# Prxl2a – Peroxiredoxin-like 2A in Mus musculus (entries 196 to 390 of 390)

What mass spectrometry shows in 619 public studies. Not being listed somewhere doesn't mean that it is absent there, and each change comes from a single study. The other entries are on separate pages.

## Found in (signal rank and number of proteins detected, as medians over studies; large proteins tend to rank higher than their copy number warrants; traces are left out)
colon  rank 3400 of 8200 (4 studies, 2400 to 4200)
bone marrow-derived macrophages  rank 3000 of 6300 (6 studies, 2000 to 3200)
spinal cord neural stem cells  rank 2800 of 5400 (1 study)
head  rank 3000 of 5800 (1 study)
peritoneal mast cells  rank 2700 of 4700 (1 study)
alveolar type 2 cells  rank 2400 of 3700 (1 study)
Th17 cells  rank 3100 of 6000 (1 study)
intestinal epithelial cells  rank 3400 of 7300 (1 study)
preosteoclasts  rank 3000 of 5600 (1 study)
MutuDC cells  rank 3200 of 6400 (1 study)
somites  rank 3500 of 7500 (1 study)
J774A.1 cells  rank 3100 of 5900 (1 study)
colon epithelial cells  rank 3100 of 5800 (4 studies, 1500 to 4900)
BV-2 cells  rank 3400 of 7100 (2 studies, 2800 to 4100)
mini-oocytes  rank 3200 of 6000 (1 study)
ML-1 cells  rank 3500 of 7000 (1 study)
anterior presomitic mesoderm  rank 3600 of 7500 (1 study)
posterior presomitic mesoderm  rank 3600 of 7400 (1 study)
mammary xenograft tumor (Homo sapiens with Mus musculus)  rank 3800 of 8100 (1 study)
gastruloids  rank 3100 of 5000 (1 study)
spinal cord macrophages  rank 4000 of 8400 (1 study)
B16-F10 cells  rank 3800 of 7400 (1 study)
retinal progenitor cells  rank 3000 of 4700 (1 study)
ileum  rank 3500 of 6100 (1 study)
immortalized bone marrow-derived macrophages  rank 3600 of 6300 (1 study)
embryonic fibroblasts  rank 3700 of 6900 (5 studies, 2700 to 5400)
neocortex  rank 3200 of 5100 (1 study)
NIH-3T3 cells  rank 2900 of 4300 (1 study)
cytotoxic T cells  rank 3800 of 6800 (2 studies, 3800 to 3900)
lung tumor  rank 3300 of 5000 (2 studies, 2800 to 3900)
BMA3.1A7 cells  rank 3500 of 5500 (1 study)
spinal cord stem cell cultures  rank 3400 of 4900 (1 study)
CD4+ T cells  rank 4100 of 7100 (6 studies, 2100 to 4600)
T cells  rank 4100 of 6800 (2 studies, 3900 to 4200)
lymph node T cells  rank 4200 of 7000 (1 study)
liver sinusoidal endothelial cells  rank 4100 of 6500 (1 study)
γδT17 cells  rank 4000 of 6100 (1 study)
mast cells  rank 4100 of 6600 (1 study)
CD8+ T cells  rank 4400 of 7100 (5 studies, 1800 to 4600)
tenocytes  rank 4200 of 6200 (1 study)
C2C12 cells  rank 4600 of 7200 (1 study)

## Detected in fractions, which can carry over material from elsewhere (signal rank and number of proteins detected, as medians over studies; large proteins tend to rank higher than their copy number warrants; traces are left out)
adipocytes, extracellular vesicles  rank 99 of 1800 (1 study)
brain microvessels, microvascular fragments  rank 380 of 9100 (1 study)
intestine, integral membranes  rank 180 of 1900 (1 study)
gonadal white adipocytes, culture medium  rank 410 of 6900 (1 study)
intestinal organoids, mitochondria  rank 330 of 2700 (1 study)
hippocampus, P2 membrane fraction  rank 370 of 2900 (1 study)
brain, synaptic vesicles  rank 400 of 3100 (1 study)
kidney, integral membranes  rank 310 of 1700 (1 study)
brain and spinal cord, myelin  rank 500 of 4400 (1 study)
brain, extracellular vesicles  rank 320 of 1700 (4 studies, 200 to 550)
retina outer nuclear layer, outer nuclear layer  rank 450 of 3200 (1 study)
retina photoreceptor segments, photoreceptor segments  rank 480 of 3000 (1 study)
brain, synaptoneurosomes  rank 580 of 4300 (1 study)
striatum, synaptosomes  rank 790 of 7800 (1 study)
brown adipose tissue, mitochondria  rank 330 of 1300 (4 studies, 280 to 410)
heart, mitochondria  rank 460 of 2500 (2 studies, 350 to 570)
testis, 80S ribosomes  rank 380 of 1400 (1 study)
striatum, synaptic membranes  rank 560 of 2700 (2 studies, 440 to 680)
cortical neurons, membranes  rank 500 of 2100 (1 study)
hippocampus, synaptosomes  rank 700 of 3900 (6 studies, 360 to 970)
cerebral cortex, synaptosomes  rank 890 of 6400 (2 studies, 790 to 990)
liver, mitochondria  rank 560 of 2500 (2 studies, 530 to 590)
cerebellum, synaptic membranes  rank 620 of 3000 (1 study)
retina, membranes  rank 580 of 2600 (2 studies, 290 to 880)
brain, membranes  rank 730 of 3900 (3 studies, 450 to 960)
lung, integral membranes  rank 550 of 2200 (1 study)
kidney, extracted fraction  rank 590 of 2300 (1 study)
lung, extracellular vesicles  rank 650 of 2600 (1 study)
brown adipocytes, mitochondria  rank 770 of 3200 (1 study)
cerebral cortex, synaptoneurosomes  rank 1300 of 8600 (1 study)
prefrontal cortex, synaptic membranes  rank 780 of 3100 (1 study)
gastrocnemius muscle, soluble fraction  rank 920 of 4300 (1 study)
brain, mitochondria  rank 700 of 2400 (3 studies, 240 to 700)
cortical neuron soma, soma  rank 1100 of 5800 (1 study)
frontal cortex, synaptosomes  rank 790 of 2800 (1 study)
synaptosomes  rank 850 of 3000 (1 study)
brain, nucleus  rank 900 of 3100 (1 study)
liver, membranes  rank 970 of 3500 (1 study)
inferior colliculus, synaptosome-enriched P2 fraction  rank 1100 of 4700 (1 study)
liver, cytoplasm  rank 1400 of 6600 (1 study)
liver, post-nuclear supernatant  rank 1100 of 3800 (1 study)
cortical neuron neurites, neurites  rank 1300 of 4500 (1 study)
hippocampus, cytosol  rank 1800 of 7800 (1 study)
cerebral cortex, cytosol  rank 1900 of 8200 (1 study)
bone marrow, membranes  rank 2300 of 8500 (1 study)

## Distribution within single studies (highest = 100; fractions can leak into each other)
glomerular endothelial cells 100, podocytes 11, mesangial cells 2
intestinal crypt (Paneth cell-enriched) 100, intestinal villus 41, intestinal smooth muscle 23
kidney 100, lung 58, spleen 5, thymus 1
microglia 100, cultured microglia 30, BV-2 cells 28
gonadal adipose tissue 100, subcutaneous white adipose tissue 72, kidney 30, liver 18, down to small intestine 3
dorsal spinal cord 100, dorsal root ganglion 19, paw skin 12, sciatic nerve 10
fractions of neural stem cells: nucleus 100, whole 89, cytosol 29
retina 100, rod photoreceptors 62, cone photoreceptors 24
fractions of 4T1 cells: 2800 g pellet 100, blebbisomes 63, large extracellular vesicles 42, motile vesicles 33, down to small extracellular vesicles 7

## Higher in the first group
MYCi361 vs untreated, both activated, in primary B cells from mouse lymph nodes: 1.7-fold (n=3)
TLR9 ligand added vs none, in wild-type B cells stimulated with anti-IgM and anti-CD40, in splenic CD23+ B cells from mice, purified and stimulated in vitro: 1.7-fold (n=4)
TLR9 ligand added vs none, in Rock1 knockout B cells stimulated with anti-IgM and anti-CD40, in splenic CD23+ B cells from mice, purified and stimulated in vitro: 1.6-fold (n=4)
anti-IgM (40 h) vs naive, in B cells purified from lymph nodes of adult C57BL/6 mice: 1.8-fold (n=3)
CPT1 inhibitor vs none, both under mTOR inhibitor for 5 days, in single pre-implantation mouse embryos: 1.8-fold (n=4)
4 weeks vs 1 week of age, in brain of C57BL/6J mice: 1.8-fold (n=9)
Zbed6 knockout vs wild type, in C2C12 mouse myoblast cells: 3.6-fold
24 h starvation vs untreated, in cultured Kras-driven mouse cancer cells (PMXS vector control line): 1.3-fold (n=3)
CD3/CD28 activation for 24 h vs non-stimulated, empty vector, in primary CD4+ T cells from mice transduced with an empty vector: 1.5-fold (n=4)
CD3/CD28 activation for 48 h vs non-stimulated, empty vector, in primary CD4+ T cells from mice transduced with an empty vector: 3.7-fold (n=4)
2i + LIF medium vs serum + LIF medium, in 46C mouse embryonic stem cells: 2.6-fold (n=2)
Elp3 knockout vs control, both with 50 nM rapamycin, in mouse EPP2 pancreatic cancer cells with doxycycline-induced Cas9: 1.7-fold (n=5)
50 nM rapamycin (40 h) vs DMSO in Elp3 knockout cells, in mouse EPP2 pancreatic cancer cells with doxycycline-induced Cas9: 1.8-fold (n=5)
aged (24 months) vs young (2 months), in decellularized extracellular matrix of heart tissue from mice: 1.4-fold (n=3)
differentiated enterocyte-like state (Wnt inhibition with IWP-2) vs crypt-like state (Wnt stimulation with CHIR99021), in mini-gut organoids grown from mouse Lgr5+ intestinal stem cells in Matrigel: 2-fold (n=3)
differentiated (Wnt inhibition, IWP-2) vs crypt-like (Wnt stimulation, CHIR99021), in mini-gut organoids grown in Matrigel from mouse Lgr5+ intestinal stem cells: 2.1-fold (n=3)
4 weeks vs 1 week of age, in kidney of C57BL/6J mice: 1.5-fold (n=10)
DEN-induced tumor vs saline-treated liver, in mitochondria isolated from liver of adult C3H/HeJ mice: 1.5-fold (n=8)
DEN-induced tumor vs nontumor tissue of DEN-treated mice, in mitochondria isolated from liver of adult C3H/HeJ mice: 2.6-fold (n=9)
NPLC0393 vs no NPLC0393, both with CCl4, in liver of male C57BL/6 mice: 1.6-fold (n=3)
IMT vs vehicle, both on a high-fat diet, in ultrapure mitochondria isolated from liver of adult male C57BL/6N mice on a high-fat diet: 1.6-fold (n=3)
lanifibranor (30 mg/kg, 21 days) vs vehicle, in liver of female Lal-/- (lysosomal acid lipase-deficient) mice: 2-fold (n=4)
hepatocyte-specific Atg7 knockout vs control, in cytoplasmic fraction of livers from 3-month-old C57BL/6 mice: 2.2-fold
fast food-mimicking diet vs low-fat diet, both at 22 °C for 24 weeks, in liver of adult male mice: 1.5-fold (n=6)
450 mOsm/l medium vs 350 mOsm/l control, both at 37 °C, in quiescent primary lung fibroblasts from mice, grown to confluence in culture: 1.6-fold (n=2)
IgE and IL-33 vs untreated, in cultured primary mouse mast cells: 1.6-fold (n=4)
IgE, IL-4 and IL-33 vs untreated, in cultured primary mouse mast cells: 1.8-fold (n=4)
E15.5 vs E14, in neocortex lysate of CD-1 mice: 1.8-fold (n=3)
postnatal day 15 vs day 10, in oocytes isolated from mouse ovaries: 5.6-fold (n=6)
postnatal day 21 vs day 15, in oocytes isolated from mouse ovaries: 1.5-fold (n=6)
Maea conditional knockout vs wild type, in sorted blood reticulocytes of mice: 1.6-fold (n=3)
Ube2h conditional knockout vs wild type, in sorted blood reticulocytes of mice: 1.4-fold (n=3)
Ube2h conditional knockout (Vav1-Cre) vs wild type, in sorted blood reticulocytes of mice: 1.8-fold (n=3)
Maea conditional knockout (Vav1-Cre) vs wild type, in sorted blood reticulocytes of mice: 2.2-fold (n=2)
glutamatergic neuron-specific Fbxo7 knockout vs wild type, in synaptic membrane fraction from striatum of mice: 1.7-fold (n=3)
high-fat diet vs control diet, in subcutaneous white adipose tissue of adult male C57BL/6 mice: 2.1-fold (n=6)
high-fat diet in low responders vs control diet, in subcutaneous white adipose tissue of adult male C57BL/6 mice: 1.8-fold (n=5)

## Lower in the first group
Lactobacillus reuteri lysate vs untreated, day 8 of differentiation, in 3T3-L1 adipocytes differentiated in culture: 2.4-fold (n=4)
anti-CD40 + IL-4 (40 h) vs naive, in B cells purified from lymph nodes of adult C57BL/6 mice: 1.7-fold (n=3)
FOXO inhibitor vs none, both under mTOR inhibitor for 2 days, in single pre-implantation mouse embryos: 3.1-fold (n=5)
FOXO inhibitor vs none, both under mTOR inhibitor for 5 days, in single pre-implantation mouse embryos: 2.5-fold (n=4)
FOXK1 overexpression vs empty vector, both activated with CD3/CD28 for 24 h, in primary CD4+ T cells from mice transduced with a Foxk1 vector vs primary CD4+ T cells from mice transduced with an empty vector: 1.7-fold (n=4)
FOXK1 overexpression vs empty vector, both activated with CD3/CD28 for 48 h, in primary CD4+ T cells from mice transduced with a Foxk1 vector vs primary CD4+ T cells from mice transduced with an empty vector: 2.6-fold (n=4)
DSS colitis day 80 vs healthy, in decellularized extracellular matrix of colon from mice: 3.7-fold (n=5)
wild-type C. rodentium-attached cells (6 dpi) vs uninfected, in EpCAM+ colonic epithelial cells sorted from distal colon of C57BL/6 mice: 1.4-fold (n=3)
ZNG1 mutant vs wild type, both with Beng50, in cultured mouse cells with mutant ZNG1 vs cultured mouse cells with wild-type ZNG1: 1.5-fold (n=4)
Hpb infection (day 14) vs naive, in control mice, in duodenum of adult MCPT5WT x ST2f/f littermate control mice: 3.5-fold (n=4)
Hpb infection (day 14) vs naive, in mast cell ST2 cKO mice, in duodenum of adult MCPT5Cre x ST2f/f mast cell ST2 conditional knockout mice: 4-fold (n=4)
24 h of epiblast-like cell induction vs untreated, in mouse embryonic stem cells (E14TG2a) differentiated towards epiblast-like cells: 1.7-fold (n=4)
48 h of epiblast-like cell induction vs untreated, in mouse embryonic stem cells (E14TG2a) differentiated towards epiblast-like cells: 2.4-fold (n=4)
epiblast-like stem cells (72 h) vs 2iL ground state, in mouse E14Tg2a embryonic stem cells: 2.5-fold (n=3)
2iL to serum/LIF for 3 days vs 2iL, in mouse E14Tg2a embryonic stem cells: 3.2-fold (n=3)
8 weeks high-fat diet vs 8 weeks regular chow, in epididymal visceral white adipose tissue of mice: 4.4-fold (n=5)
4 weeks high-fat diet then 4 weeks chow vs 8 weeks regular chow, in epididymal visceral white adipose tissue of mice: 4.3-fold (n=5)
48 h vs 0 h, in mouse embryonic stem cell-derived gastruloids: 3.4-fold (n=3)
72 h vs 0 h, in mouse embryonic stem cell-derived gastruloids: 2.1-fold (n=3)
96 h vs 0 h, in mouse embryonic stem cell-derived gastruloids: 2.6-fold (n=3)
120 h vs 0 h, in mouse embryonic stem cell-derived gastruloids: 2-fold (n=3)
LPS (6 h) vs untreated, in MARCKS knockout cells, in immortalized mouse macrophages with CRISPR MARCKS knockout: 1.6-fold (n=3)
LPS (24 h) vs untreated, in MARCKS knockout cells, in immortalized mouse macrophages with CRISPR MARCKS knockout: 1.6-fold (n=3)
wild-type Citrobacter rodentium infection vs uninfected, in intestinal epithelial cells isolated from the colon of mice: 1.5-fold (n=2)
unilateral ureteral obstruction vs sham operation, in kidney of adult mice: 4.3-fold (n=5)
Slc33a1 knockout with empty vector vs Slc33a1 cDNA add-back, in Slc33a1 knockout KPK mouse lung cancer cells: 1.8-fold (n=3)
CCl4 vs olive oil control, in liver of male C57BL/6 mice: 1.6-fold (n=3)
hepatocyte Tsc1 knockout with RagA GTP vs wild type, in livers of adult female mice after 24 h fasting: 1.5-fold (n=4)
4F mini-oocytes (day 21) vs in vivo fully grown oocytes, in oocyte-like cells (mini-oocytes) induced in culture from mouse embryonic stem cells vs fully grown oocytes collected from ovaries of mice: 3.8-fold (n=3)
high-fat diet, L-NAME and chronic hypoxia vs standard chow diet, in right ventricle of adult mice: 1.6-fold (n=4)
spared nerve injury vs sham surgery, 14 days after, in sciatic nerve of 4-week-old male mice: 1.7-fold (n=6)
homozygous R349P desmin knock-in vs wild type, type I fibers, in laser-microdissected type I fibers of soleus and tibialis anterior muscle from mice: 2.8-fold (n=3)
imiquimod with vehicle gel vs vehicle gel only, in back skin of adult mice: 1.6-fold (n=6)
IL-1β and IL-23 (psoriatic) vs IL-7 alone (homeostatic), in in vitro-expanded IL-17-producing γδ T cells from mouse lymph nodes: 1.7-fold (n=12)

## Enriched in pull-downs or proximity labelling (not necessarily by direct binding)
astrocyte TurboID endfoot pull-down vs tdTomato control pull-down, both PBS-injected, in streptavidin pull-downs of biotinylated proteins from isolated cortical blood vessels of adult mice with astrocyte-specific AAV expression: 2.2-fold (n=3)
astrocyte TurboID endfoot pull-down vs tdTomato control pull-down, both LPS-injected, in streptavidin pull-downs of biotinylated proteins from isolated cortical blood vessels of adult mice with astrocyte-specific AAV expression: 4.1-fold (n=3)
DBT antibody IP vs IgG IP, wild-type mice, in anti-DBT immunoprecipitates from heart lysates of mice: quantified only in DBT IP WT (n=3)

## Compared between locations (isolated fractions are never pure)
MoVes vs small EVs, in extracellular vesicles from mouse 4T1 breast cancer cells: 5.1-fold higher (n=3)
isolated brain endothelial cells vs full brain tissue, in Mus musculus: 2.6-fold higher (n=4)
cerebellum vs hippocampus, males, in Mus musculus synaptic membranes: 1.9-fold higher (n=4)
cerebellum vs frontal cortex, in Mus musculus: 1.6-fold higher (n=8)
GFP-positive interneurons vs GFP-negative cells, both sham, in Mus musculus: 2-fold lower (n=6)
cTECs vs mTECs, in Mus musculus: 1.5-fold lower (n=3)
dorsal spinal cord vs dorsal root ganglia, in Mus musculus: 5.1-fold higher (n=6)
RFP-positive vs reporter-negative cells, in FACS-sorted cells from mouse embryonic stem cell-derived gastruloids: 12-fold higher (n=3)
heart vs brown adipose tissue, in Mus musculus mitochondria: 13-fold lower (n=5)
crypt region (Paneth cell-enriched) vs villi, in laser-capture microdissected regions of mouse small intestine: 2.2-fold higher (n=3)
crypt region (Paneth cell-enriched) vs smooth muscle, in laser-capture microdissected regions of mouse small intestine: 4.4-fold higher (n=3)
villi vs crypts, both pair-fed, in Mus musculus: 2.9-fold lower (n=7)
kidney vs liver, in Mus musculus mitochondria: 2-fold lower (n=5)
left atrium vs left ventricle, in heart tissue of mice: 2.1-fold higher (n=3)
Lgr5-high cells vs Lgr5-low cells, in Mus musculus: 2.1-fold lower (n=12)
liver vs heart, in Mus musculus mitochondria: 14-fold higher (n=5)
pericentric heterochromatin vs whole nuclei, liver, in Mus musculus liver: quantified only in liver nuclei (n=3)
liver vs brain, in Mus musculus: 1.5-fold lower (n=2)
lung vs kidney, in Mus musculus: 2-fold lower (n=3)
mesangial cells vs endothelial cells, in Mus musculus: 46-fold lower (n=5)
nucleus vs cytosol, in mouse neural stem cells: 2.8-fold higher (n=4)
sorted mast cells vs total peritoneal exudate cells, in Mus musculus: 2.4-fold higher (n=6)
pDC vs cDC1, in Mus musculus: 1.7-fold lower (n=4)
podocytes vs endothelial cells, in Mus musculus: 7.6-fold lower (n=5)
right atrium vs right ventricle, in heart tissue of mice: 1.7-fold higher (n=3)
thymus vs spleen, in Mus musculus: 9.1-fold lower (n=3)